Title: Protein phosphatase 1, regulatory subunit 13-like (ppp1r13l), Danio rerio

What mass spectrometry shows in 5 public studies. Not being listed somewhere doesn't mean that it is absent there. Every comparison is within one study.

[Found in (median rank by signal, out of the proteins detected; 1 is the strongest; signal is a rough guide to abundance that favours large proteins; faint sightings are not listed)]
PAC2 cells  rank 750 of 6400 (1 study)
ventricle  rank 760 of 5000 (1 study)
atrium  rank 960 of 5300 (1 study)
larval trunk  rank 2500 of 5700 (1 study)
sperm  rank 3000 of 4700 (1 study)
liver  rank 3400 of 5200 (1 study)

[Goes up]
day 28 (late stationary phase) vs day 4 (early exponential phase) [zebrafish PAC2 embryonic cell line cultured cells]: 2.3-fold (n=3)